Title: Saccharomyces cerevisiae PST2 – Protoplast secreted protein 2

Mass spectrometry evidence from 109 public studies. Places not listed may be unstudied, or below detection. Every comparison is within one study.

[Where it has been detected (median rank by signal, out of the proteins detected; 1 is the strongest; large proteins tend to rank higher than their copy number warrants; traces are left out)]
colonies; no. 120 of 2500 (1 study)
meiotic cells; no. 280 of 2600 (1 study)
cultured cells; no. 370 of 2800 (94 studies, middle half 240 to 470)
yeast bread (Triticum aestivum with Saccharomyces cerevisiae); no. 660 of 1400 (1 study)

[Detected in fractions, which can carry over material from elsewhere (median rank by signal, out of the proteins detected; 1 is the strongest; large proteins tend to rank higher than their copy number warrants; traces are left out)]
cultured cells, 1,000 g pellet; no. 230 of 3900 (1 study)
cultured cells, insoluble fraction; no. 250 of 3000 (2 studies, 220 to 290)
cultured cells, 6,000 g pellet; no. 300 of 4000 (1 study)
cultured cells, 3,000 g pellet; no. 310 of 3900 (1 study)
cultured cells, mitochondria; no. 280 of 2900 (4 studies, 140 to 330)
cultured cells, vacuoles; no. 240 of 2000 (2 studies, 160 to 330)
cultured cells, soluble fraction; no. 320 of 2700 (1 study)
cultured cells, 12,000 g pellet; no. 510 of 3600 (1 study)
cultured cells, crude membranes; no. 520 of 3500 (1 study)
cultured cells, nucleus; no. 710 of 3300 (1 study)
cultured cells, vacuolar membrane; no. 770 of 2600 (1 study)

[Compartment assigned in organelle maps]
plasma membrane; yeast cells

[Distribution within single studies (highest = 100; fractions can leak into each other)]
fractions of cultured cells: crude membranes 100, whole 63, carbonate-washed membranes 63, ER membranes, Rtn1 immunoisolation 54
fractions of cultured cells: 100 kDa filter retentate 100, 30 kDa filter retentate 11, 50 kDa filter retentate 10
fractions of cultured cells: 1,000 g pellet 100, 3,000 g pellet 66, 6,000 g pellet 58, 12,000 g pellet 24, down to 78,000 g pellet 1

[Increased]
tunicamycin (4 h) vs untreated [wild-type Saccharomyces cerevisiae cells grown in SCD medium]: 2-fold (n=4)
tunicamycin (4 h) vs untreated, in rpn4 deletion cells [wild-type Saccharomyces cerevisiae cells grown in SCD medium]: 1.7-fold (n=4)
nitrogen limitation (C/N 30) vs carbon limitation [Saccharomyces cerevisiae chemostat cultures at dilution rate 0.2 per hour]: 3.4-fold (n=2)
nitrogen limitation (C/N 50) vs carbon limitation [Saccharomyces cerevisiae chemostat cultures at dilution rate 0.2 per hour]: 11-fold (n=2)
nitrogen limitation (C/N 115) vs carbon limitation [Saccharomyces cerevisiae chemostat cultures at dilution rate 0.2 per hour]: 3.9-fold (n=2)
ups1Δ vs wild type [Saccharomyces cerevisiae cells grown in synthetic complete glucose medium]: 1.9-fold (n=4)
37 °C for 60 min vs 25 °C, wild type [Saccharomyces cerevisiae cells]: 1.6-fold (n=3)
42 °C for 60 min vs 25 °C, wild type [Saccharomyces cerevisiae cells]: 2-fold (n=3)
10 h vs 0 h in sporulation medium [diploid SK1 budding yeast cells]: 1.5-fold (n=3)
41°C for 4 h vs 25°C, in wild-type [Saccharomyces cerevisiae BY4741 cells grown in YPD]: 2.2-fold (n=3)
2 h glycerol at 37°C vs glucose, wild type [Saccharomyces cerevisiae BY4741 cells]: 1.8-fold (n=4)
ethanol vs glucose as carbon source, wild type [Saccharomyces cerevisiae cells]: 3.5-fold (n=4)
prior heat shock vs no heat shock, 1 h glucose starvation [haploid Saccharomyces cerevisiae cells grown in SCD medium]: 1.5-fold (n=4)

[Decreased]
Hsf1 depletion with Msn2/Msn4 deletion vs wild type, at 37 °C for 60 min [Saccharomyces cerevisiae cells]: 1.8-fold (n=3)
Hsf1 depletion with Msn2/Msn4 deletion vs control strain, at 37 °C for 30 min [Saccharomyces cerevisiae anchor-away strain cells]: 1.5-fold (n=3)
10 mM 3-AT (15 min) vs untreated, monosome fraction [sucrose gradient fractions of formaldehyde-crosslinked cytoplasmic extracts from Saccharomyces cerevisiae BY4741 cells]: 2.6-fold (n=4)
2 h recovery vs YPE growth, wild type [Saccharomyces cerevisiae cells]: 1.9-fold (n=3)

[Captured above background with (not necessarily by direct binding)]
Xrn1-TAP eluate vs total cell extract, post-diauxic shift [Xrn1-TAP affinity purifications from Saccharomyces cerevisiae (BY4741 background) vs total cell extracts of Saccharomyces cerevisiae Xrn1-TAP strain (BY4741 background)]: 4.2-fold (n=3)

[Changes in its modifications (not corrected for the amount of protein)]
S175 phosphorylation (Q12335): 8 days of starvation vs exponential growth, both untreated [Saccharomyces cerevisiae cells grown in SD medium]: 37-fold higher (n=3)
S175 phosphorylation (Q12335): heat shock vs exponential growth, both untreated [Saccharomyces cerevisiae cells grown in SD medium]: 5.2-fold higher (n=3)
S175 phosphorylation (Q12335): starvation vs exponential growth [Saccharomyces cerevisiae BY4741 cells]: 6.1-fold higher (n=2)